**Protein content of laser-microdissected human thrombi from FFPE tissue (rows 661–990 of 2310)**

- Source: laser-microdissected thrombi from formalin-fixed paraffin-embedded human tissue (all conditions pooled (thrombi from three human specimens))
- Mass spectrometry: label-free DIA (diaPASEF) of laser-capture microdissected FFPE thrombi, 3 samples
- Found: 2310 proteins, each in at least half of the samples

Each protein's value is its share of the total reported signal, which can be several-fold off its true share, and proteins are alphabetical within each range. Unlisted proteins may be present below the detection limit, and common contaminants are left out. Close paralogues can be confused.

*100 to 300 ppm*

| gene | protein |
| --- | --- |
| A0A5C2FUL7 | IGL c284_light_IGKV3-20_IGKJ3 |
| A0A5C2G2P9 | IGL c2225_light_IGLV1-47_IGLJ2 |
| A0A5C2G3M1 | IGL c2545_light_IGKV3-20_IGKJ4 |
| A0A5C2G6X6 | IGL c87_light_IGLV3-21_IGLJ2 |
| A0A5C2GAU4 | IGH c345_heavy__IGHV5-51_IGHD6-25_IGHJ6 |
| A0A5C2GBP9 | IGH + IGL c525_light_IGKV3-15_IGKJ1 |
| A0A5C2GD84 | IGH + IGL c543_light_IGKV3-15_IGKJ2 |
| A0A5C2GFZ5 | IG c514_heavy_IGHV3-21_IGHD6-19_IGHJ4 |
| A0A5C2GUL3 | IG c1201_heavy_IGHV3-9_IGHD3-10_IGHJ3 |
| AARS1 | Alanine--tRNA ligase, cytoplasmic |
| ABAT | 4-aminobutyrate aminotransferase, mitochondrial |
| ACADM | Medium-chain specific acyl-CoA dehydrogenase, mitochondrial |
| ACAT2 | Acetyl-CoA acetyltransferase, cytosolic |
| ACTR2 | Actin-related protein 2 |
| ADD1 | Alpha-adducin |
| AHSG | Alpha-2-HS-glycoprotein |
| ANP32A | Acidic leucine-rich nuclear phosphoprotein 32 family member A |
| AOX1 | Aldehyde oxidase |
| AP2S1 | AP-2 complex subunit sigma |
| APEX1 | DNA repair nuclease/redox regulator APEX1 |
| APMAP | Adipocyte plasma membrane-associated protein |
| APOC1 | Apolipoprotein C-I |
| APOC3 | Apolipoprotein C-III |
| APOM | Apolipoprotein M |
| ARRB1 | Beta-arrestin-1 |
| ATP2A2 | Sarcoplasmic/endoplasmic reticulum calcium ATPase 2 |
| ATP5PD | ATP synthase peripheral stalk subunit d, mitochondrial |
| ATP6V1B2 | V-type proton ATPase subunit B, brain isoform |
| AZGP1 | Zinc-alpha-2-glycoprotein |
| B3KRI9 | cDNA FLJ34383 fis, clone HCHON1000015, highly similar to Four and a half LIM domains protein 1 |
| BPI' | Bactericidal /Permeability Increasing Protein |
| BSG | Basigin |
| C4B | Complement C4-B |
| C6 | Complement component C6 |
| C7 | Complement component C7 |
| C8A | Complement component C8 alpha chain |
| C9orf40 | Uncharacterized protein C9orf40 |
| CALU | Calumenin |
| CAND1 | Cullin-associated NEDD8-dissociated protein 1 |
| CARHSP1 | Calcium-regulated heat-stable protein 1 |
| CCT5 | T-complex protein 1 subunit epsilon |
| CD36 | Platelet glycoprotein 4 |
| CD47 | Leukocyte surface antigen CD47 |
| CKB | Creatine kinase B-type |
| CMBL | Carboxymethylenebutenolidase homolog |
| CMTM5 | CKLF-like MARVEL transmembrane domain-containing protein 5 |
| CNN2 | Calponin-2 |
| COL3A1 | Collagen alpha-1(III) chain |
| COL6A2 | Collagen alpha-2(VI) chain |
| COL6A3 | Collagen alpha-3(VI) chain |
| COPA | Coatomer subunit alpha |
| COPB2 | Coatomer subunit beta' |
| COPS8 | COP9 signalosome complex subunit 8 |
| CORO1B | Coronin-1B |
| COTL1 | Coactosin-like protein |
| COX6B1 | Cytochrome c oxidase subunit 6B1 |
| CRIP1 | Cysteine-rich protein 1 |
| CSRP1 | Cysteine and glycine-rich protein 1 |
| CTSZ | Cathepsin Z |
| CYBB | NADPH oxidase 2 |
| CYC1 | Cytochrome c1, heme protein, mitochondrial |
| CYRIB | CYFIP-related Rac1 interactor B |
| CZIB | CXXC motif containing zinc binding protein |
| DARS1 | Aspartate--tRNA ligase, cytoplasmic |
| DCXR | L-xylulose reductase |
| DDX39B | Spliceosome RNA helicase DDX39B |
| DDX3X | ATP-dependent RNA helicase DDX3X |
| DECR1 | 2,4-dienoyl-CoA reductase [(3E)-enoyl-CoA-producing], mitochondrial |
| DHX9 | ATP-dependent RNA helicase A |
| DLD | Dihydrolipoyl dehydrogenase, mitochondrial |
| DMBT1 | Scavenger receptor cysteine-rich domain-containing protein DMBT1 |
| DNAJA1 | DnaJ homolog subfamily A member 1 |
| DNAJB6 | DnaJ homolog subfamily B member 6 |
| DSP | Desmoplakin |
| DSTN | Destrin |
| DYNC1H1 | Cytoplasmic dynein 1 heavy chain 1 |
| ECH1 | Delta(3,5)-Delta(2,4)-dienoyl-CoA isomerase, mitochondrial |
| ECHS1 | Enoyl-CoA hydratase, mitochondrial |
| EFEMP1 | EGF-containing fibulin-like extracellular matrix protein 1 |
| EFHD2 | EF-hand domain-containing protein D2 |
| EIF2S1 | Eukaryotic translation initiation factor 2 subunit 1 |
| EIF2S3 | Eukaryotic translation initiation factor 2 subunit 3 |
| EIF4E | Eukaryotic translation initiation factor 4E |
| ERP44 | Endoplasmic reticulum resident protein 44 |
| ETFA | Electron transfer flavoprotein subunit alpha, mitochondrial |
| F11R | Junctional adhesion molecule A |
| F5 | Coagulation factor V |
| FCER1G | High affinity immunoglobulin epsilon receptor subunit gamma |
| FCGBP | IgGFc-binding protein |
| FHL1 | Four and a half LIM domains protein 1 |
| FKBP2 | Peptidyl-prolyl cis-trans isomerase FKBP2 |
| FLNB | Filamin-B |
| FN3K | Fructosamine-3-kinase |
| FN3KRP | Ketosamine-3-kinase |
| FSCN1 | Fascin |
| GALK1 | Galactokinase |
| GCLM | Glutamate--cysteine ligase regulatory subunit |
| GLOD4 | Glyoxalase domain-containing protein 4 |
| GMFG | Glia maturation factor gamma |
| GNAQ | Guanine nucleotide-binding protein G(q) subunit alpha |
| GRHPR | Glyoxylate reductase/hydroxypyruvate reductase |
| GSPT1 | Eukaryotic peptide chain release factor GTP-binding subunit ERF3A |
| GYPC | Glycophorin-C |
| HADH | Hydroxyacyl-coenzyme A dehydrogenase, mitochondrial |
| HBQ1 | Hemoglobin subunit theta-1 |
| HCLS1 | Hematopoietic lineage cell-specific protein |
| HEBP1 | Heme-binding protein 1 |
| HLA-DRA | HLA class II histocompatibility antigen, DR alpha chain |
| HMGCL | Hydroxymethylglutaryl-CoA lyase, mitochondrial |
| HMGN2 | Non-histone chromosomal protein HMG-17 |
| HNRNPM | Heterogeneous nuclear ribonucleoprotein M |
| HP1BP3 | Heterochromatin protein 1-binding protein 3 |
| HPSE | Heparanase |
| HSD17B10 | 3-hydroxyacyl-CoA dehydrogenase type-2 |
| HSPG2 | Basement membrane-specific heparan sulfate proteoglycan core protein |
| HYOU1 | Hypoxia up-regulated protein 1 |
| ILF3 | Interleukin enhancer-binding factor 3 |
| ITGA6 | Integrin alpha-6 |
| ITGAM | Integrin alpha-M |
| ITIH1 | Inter-alpha-trypsin inhibitor heavy chain H1 |
| KCTD12 | BTB/POZ domain-containing protein KCTD12 |
| KPNB1 | Importin subunit beta-1 |
| LBR | Delta(14)-sterol reductase LBR |
| LMAN1 | Protein ERGIC-53 |
| LSP1 | Lymphocyte-specific protein 1 |
| LTBP1 | Latent-transforming growth factor beta-binding protein 1 |
| LUM | Lumican |
| MARCKS | Myristoylated alanine-rich C-kinase substrate |
| ME2 | NAD-dependent malic enzyme, mitochondrial |
| MPP1 | 55 kDa erythrocyte membrane protein |
| MT1G | Metallothionein-1G |
| MTHFD1 | C-1-tetrahydrofolate synthase, cytoplasmic |
| MYO1C | Unconventional myosin-Ic |
| MYO1F | Unconventional myosin-If |
| NAP1L4 | Nucleosome assembly protein 1-like 4 |
| NAPA | Alpha-soluble NSF attachment protein |
| NDUFA10 | NADH dehydrogenase [ubiquinone] 1 alpha subcomplex subunit 10, mitochondrial |
| NDUFV1 | NADH dehydrogenase [ubiquinone] flavoprotein 1, mitochondrial |
| NID1 | Nidogen-1 |
| NPEPPS | Puromycin-sensitive aminopeptidase |
| NSF | Vesicle-fusing ATPase |
| NSFL1C | NSFL1 cofactor p47 |
| OGDH | 2-oxoglutarate dehydrogenase complex component E1 |
| OLFM4 | Olfactomedin-4 |
| OSTF1 | Osteoclast-stimulating factor 1 |
| P0DOX2 | Immunoglobulin alpha-2 heavy chain |
| PAFAH1B2 | Platelet-activating factor acetylhydrolase IB subunit alpha2 |
| PAICS | Bifunctional phosphoribosylaminoimidazole carboxylase/phosphoribosylaminoimidazole succinocarboxamide synthetase |
| PCCB | Propionyl-CoA carboxylase beta chain, mitochondrial |
| PDCD6IP | Programmed cell death 6-interacting protein |
| PDHA1 | Pyruvate dehydrogenase E1 component subunit alpha, somatic form, mitochondrial |
| PDLIM5 | PDZ and LIM domain protein 5 |
| PDLIM7 | PDZ and LIM domain protein 7 |
| PDXP | Chronophin |
| PECAM1 | Platelet endothelial cell adhesion molecule |
| PEPD | Xaa-Pro dipeptidase |
| PGLS | 6-phosphogluconolactonase |
| PGM1 | Phosphoglucomutase-1 |
| PGM2 | Phosphopentomutase |
| PHB1 | Prohibitin 1 |
| PHB2 | Prohibitin-2 |
| PHGDH | D-3-phosphoglycerate dehydrogenase |
| PHPT1 | 14 kDa phosphohistidine phosphatase |
| PIP4K2A | Phosphatidylinositol 5-phosphate 4-kinase type-2 alpha |
| PLIN3 | Perilipin-3 |
| PPP2R1A | Serine/threonine-protein phosphatase 2A 65 kDa regulatory subunit A alpha isoform |
| PRKAR1A | cAMP-dependent protein kinase type I-alpha regulatory subunit |
| PRKDC | DNA-dependent protein kinase catalytic subunit |
| PSAP | Prosaposin |
| PSMA6 | Proteasome subunit alpha type-6 |
| PSMA7 | Proteasome subunit alpha type-7 |
| PSMB4 | Proteasome subunit beta type-4 |
| PSMB6 | Proteasome subunit beta type-6 |
| PSMB7 | Proteasome subunit beta type-7 |
| PSMC3 | 26S proteasome regulatory subunit 6A |
| PSMD2 | 26S proteasome non-ATPase regulatory subunit 2 |
| PSMD5 | 26S proteasome non-ATPase regulatory subunit 5 |
| PSME2 | Proteasome activator complex subunit 2 |
| PTBP1 | Polypyrimidine tract-binding protein 1 |
| PTGES3 | Prostaglandin E synthase 3 |
| PTPA | Serine/threonine-protein phosphatase 2A activator |
| PTPN6 | Tyrosine-protein phosphatase non-receptor type 6 |
| PTPRC | Receptor-type tyrosine-protein phosphatase C |
| PURA | Transcriptional activator protein Pur-alpha |
| PYCARD | Apoptosis-associated speck-like protein containing a CARD |
| PYGB | Glycogen phosphorylase, brain form |
| QDPR | Dihydropteridine reductase |
| RAB14 | Ras-related protein Rab-14 |
| RAB27A | Ras-related protein Rab-27A |
| RAB5B | Ras-related protein Rab-5B |
| RAB7A | Ras-related protein Rab-7a |
| RACK1 | Small ribosomal subunit protein RACK1 |
| RAD23A | UV excision repair protein RAD23 homolog A |
| RAD23B | UV excision repair protein RAD23 homolog B |
| RALY | RNA-binding protein Raly |
| RANBP1 | Ran-specific GTPase-activating protein |
| RCC1 | Regulator of chromosome condensation |
| RHCE/RHD | Blood group Rh(CE) polypeptide |
| RHOG | Rho-related GTP-binding protein RhoG |
| RNF123 | E3 ubiquitin-protein ligase RNF123 |
| RNPEP | Aminopeptidase B |
| RP2 | Protein XRP2 |
| RPE | Ribulose-phosphate 3-epimerase |
| RPL12 | Large ribosomal subunit protein uL11 |
| RPL14 | Large ribosomal subunit protein eL14 |
| RPL18A | Large ribosomal subunit protein eL20 |
| RPL21 | Large ribosomal subunit protein eL21 |
| RPL22 | Large ribosomal subunit protein eL22 |
| RPL24 | Large ribosomal subunit protein eL24 |
| RPL26/RPL26L1 | Large ribosomal subunit protein uL24 |
| RPL27 | Large ribosomal subunit protein eL27 |
| RPL30 | Large ribosomal subunit protein eL30 |
| RPL32 | Large ribosomal subunit protein eL32 |
| RPL35A | Large ribosomal subunit protein eL33 |
| RPL6 | Large ribosomal subunit protein eL6 |
| RPL7A | Large ribosomal subunit protein eL8 |
| RPL9 | Large ribosomal subunit protein uL6 |
| RPLP0 | Large ribosomal subunit protein uL10 |
| RPN2 | Dolichyl-diphosphooligosaccharide--protein glycosyltransferase subunit 2 |
| RPS14 | Small ribosomal subunit protein uS11 |
| RPS15A | Small ribosomal subunit protein uS8 |
| RPS19 | Small ribosomal subunit protein eS19 |
| RPS2 | Small ribosomal subunit protein uS5 |
| RPS21 | Small ribosomal subunit protein eS21 |
| RPS27 | Small ribosomal subunit protein eS27 |
| RPS5 | Small ribosomal subunit protein uS7 |
| RPS6KA1 | Ribosomal protein S6 kinase alpha-1 |
| RRAS | Ras-related protein R-Ras |
| SAA4 | Serum amyloid A-4 protein |
| SACM1L | Phosphatidylinositol-3-phosphatase SAC1 |
| SAMHD1 | Deoxynucleoside triphosphate triphosphohydrolase SAMHD1 |
| SAR1A | Small COPII coat GTPase SAR1A |
| SARS1 | Serine--tRNA ligase, cytoplasmic |
| SCCPDH | Saccharopine dehydrogenase-like oxidoreductase |
| SEPTIN7 | Septin-7 |
| SERPIND1 | Heparin cofactor 2 |
| SET | Protein SET |
| SH3GLB2 | Endophilin-B2 |
| SND1 | Staphylococcal nuclease domain-containing protein 1 |
| SOD3 | Extracellular superoxide dismutase [Cu-Zn] |
| SORD | Sorbitol dehydrogenase |
| SPATA18 | Mitochondria-eating protein |
| SPCS2 | Signal peptidase complex subunit 2 |
| SQOR | Sulfide:quinone oxidoreductase, mitochondrial |
| SRSF1 | Serine/arginine-rich splicing factor 1 |
| SRSF3 | Serine/arginine-rich splicing factor 3 |
| SSBP1 | Single-stranded DNA-binding protein, mitochondrial |
| STIM1 | Stromal interaction molecule 1 |
| STT3A | Dolichyl-diphosphooligosaccharide--protein glycosyltransferase subunit STT3A |
| SYNCRIP | Heterogeneous nuclear ribonucleoprotein Q |
| TAGLN | Transgelin |
| TANGO2 | Transport and Golgi organization protein 2 homolog |
| TGFBI | Transforming growth factor-beta-induced protein ig-h3 |
| TMED7 | Transmembrane emp24 domain-containing protein 7 |
| TMOD1 | Tropomodulin-1 |
| TMT1A | Thiol S-methyltransferase TMT1A |
| TPP2 | Tripeptidyl-peptidase 2 |
| TRA2B | Transformer-2 protein homolog beta |
| TREML1 | Trem-like transcript 1 protein |
| TTR | Transthyretin |
| UBE2O | (E3-independent) E2 ubiquitin-conjugating enzyme |
| UNC13D | Protein unc-13 homolog D |
| UQCRC1 | Cytochrome b-c1 complex subunit 1, mitochondrial |
| VAPA | Vesicle-associated membrane protein-associated protein A |
| VDAC2 | Non-selective voltage-gated ion channel VDAC2 |
| VPS29 | Vacuolar protein sorting-associated protein 29 |
| VPS35 | Vacuolar protein sorting-associated protein 35 |
| XPO7 | Exportin-7 |
| XRCC6 | X-ray repair cross-complementing protein 6 |
| YOD1 | Ubiquitin thioesterase OTU1 |
| YWHAH | 14-3-3 protein eta |
| YWHAQ | 14-3-3 protein theta |

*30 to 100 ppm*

| symbol | protein |
| --- | --- |
| A0A5C2GGC1 | IG c354_heavy_IGHV3-7_IGHD3-3_IGHJ4 |
| ABHD11 | sn-1-specific diacylglycerol lipase ABHD11 |
| AFM | Afamin |
| AGT | Angiotensinogen |
| AKR1B1 | Aldo-keto reductase family 1 member B1 |
| AKR7A2 | Aflatoxin B1 aldehyde reductase member 2 |
| ALDOC | Fructose-bisphosphate aldolase C |
| ANP32B | Acidic leucine-rich nuclear phosphoprotein 32 family member B |
| ARHGAP1 | Rho GTPase-activating protein 1 |
| ARL8B | ADP-ribosylation factor-like protein 8B |
| AZU1 | Azurocidin |
| CFHR4 | Complement factor H-related protein 4 |
| COL4A1 | Collagen alpha-1(IV) chain |
| CRYAB | Alpha-crystallin B chain |
| CTSH | Pro-cathepsin H |
| CYFIP1 | Cytoplasmic FMR1-interacting protein 1 |
| DDAH1 | N(G),N(G)-dimethylarginine dimethylaminohydrolase 1 |
| DDAH2 | Putative hydrolase DDAH2 |
| EIF3F | Eukaryotic translation initiation factor 3 subunit F |
| EIF4B | Eukaryotic translation initiation factor 4B |
| FUBP1 | Far upstream element-binding protein 1 |
| GNAI3 | Guanine nucleotide-binding protein G(i) subunit alpha-3 |
| GPD2 | Glycerol-3-phosphate dehydrogenase, mitochondrial |
| HEXB | Beta-hexosaminidase subunit beta |
| HLA-A | HLA class I histocompatibility antigen, A alpha chain |
| LAP3 | Cytosol aminopeptidase |
| LXN | Latexin |
| MTPN | Myotrophin |
| NCF1B/NCF1 | Putative neutrophil cytosol factor 1B |
| PA2G4 | Proliferation-associated protein 2G4 |
| PDE5A | cGMP-specific 3',5'-cyclic phosphodiesterase |
| PPP1CA | Serine/threonine-protein phosphatase PP1-alpha catalytic subunit |
| PRDX4 | Peroxiredoxin-4 |
| PSMA2 | Proteasome subunit alpha type-2 |
| PSMD1 | 26S proteasome non-ATPase regulatory subunit 1 |
| PSTPIP2 | Proline-serine-threonine phosphatase-interacting protein 2 |
| PTGS1 | Prostaglandin G/H synthase 1 |
| PTPN11 | Tyrosine-protein phosphatase non-receptor type 11 |
| PTPRJ | Receptor-type tyrosine-protein phosphatase eta |
| RASGRP2 | RAS guanyl-releasing protein 2 |
| RPL17 | Large ribosomal subunit protein uL22 |
| RPL28 | Large ribosomal subunit protein eL28 |
| RPL5 | Large ribosomal subunit protein uL18 |
| RUVBL1 | RuvB-like 1 |
| SDHA | Succinate dehydrogenase [ubiquinone] flavoprotein subunit, mitochondrial |
| SEC31A | Protein transport protein Sec31A |
| SHMT1 | Serine hydroxymethyltransferase, cytosolic |
| SRC | Proto-oncogene tyrosine-protein kinase Src |
| SSR1 | Translocon-associated protein subunit alpha |
| STAT3 | Signal transducer and activator of transcription 3 |
| SUSD2 | Sushi domain-containing protein 2 |
| TIMP1 | Metalloproteinase inhibitor 1 |
| TMED5 | Transmembrane emp24 domain-containing protein 5 |
| TMX1 | Thioredoxin-related transmembrane protein 1 |
| USO1 | General vesicular transport factor p115 |
| VPS4B | Vacuolar protein sorting-associated protein 4B |
| WARS1 | Tryptophan--tRNA ligase, cytoplasmic |
| WBP2 | WW domain-binding protein 2 |